**SAOUHSC_00690 – Uncharacterized protein, Staphylococcus aureus**

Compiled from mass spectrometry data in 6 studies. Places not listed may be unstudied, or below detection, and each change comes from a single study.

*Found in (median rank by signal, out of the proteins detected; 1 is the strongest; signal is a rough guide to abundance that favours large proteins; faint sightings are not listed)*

- cultured cells  no. 550 of 1400 (5 studies, 230 to 700)

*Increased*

- A549 cell infection environment vs TSB medium, in ciprofloxacin-resistant Staphylococcus aureus (strain NCTC 8325 background): 1.8x (n=3)

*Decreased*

- monensin-resistant mutant 2 vs susceptible parent strain, in Staphylococcus aureus USA300 JE2 strains grown in Mueller-Hinton broth: 2.6x (n=2)
- monensin-resistant mutant 3 vs susceptible parent strain, in Staphylococcus aureus USA300 JE2 strains grown in Mueller-Hinton broth: 1.3x (n=2)
- monensin-resistant mutant 4 vs susceptible parent strain, in Staphylococcus aureus USA300 JE2 strains grown in Mueller-Hinton broth: 2.8x (n=2)

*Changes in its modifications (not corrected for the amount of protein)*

- T149 phosphorylation (Q2G0B5): acidic pH 5.5 vs pH 7.4, wild type, in Staphylococcus aureus NCTC 8325 cells: 6x lower (n=4)
- T55 phosphorylation (Q2G0B5): stp deletion vs wild type, in Staphylococcus aureus cultures exposed to acidic DMEM: 62x higher (n=4)
- T55 phosphorylation (Q2G0B5): stp deletion vs wild type, both at pH 5.5, in Staphylococcus aureus NCTC 8325 cells: 81x higher (n=4)